## KRT18 (IF rod domain-containing protein), Gallus gallus

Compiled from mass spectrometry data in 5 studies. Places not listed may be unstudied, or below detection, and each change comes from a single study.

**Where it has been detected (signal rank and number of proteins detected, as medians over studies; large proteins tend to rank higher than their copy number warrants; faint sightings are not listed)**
  bursa of Fabricius (Gallus gallus with Reticuloendotheliosis virus): #450 of 5600 (1 study)
  liver: #650 of 5300 (1 study)
  chondrogenic micromass culture: #1900 of 5900 (1 study)
  midbrain: #2200 of 5800 (1 study)

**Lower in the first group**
  day 15 vs day 1 of chondrogenic culture, in chondrogenic micromass cultures from chicken embryonic limb bud chondroprogenitor cells: 4.3x (n=3)
  day 6 vs day 1 of chondrogenic culture, in chondrogenic micromass cultures from chicken embryonic limb bud chondroprogenitor cells: 4.3x (n=3)

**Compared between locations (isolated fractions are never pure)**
  migrasomes (collagen) vs cell body, in Gallus gallus embryo cells: 3.4x lower (n=3)
  migrasomes (trypsin) vs cell body, in Gallus gallus embryo cells: 3.1x lower (n=2)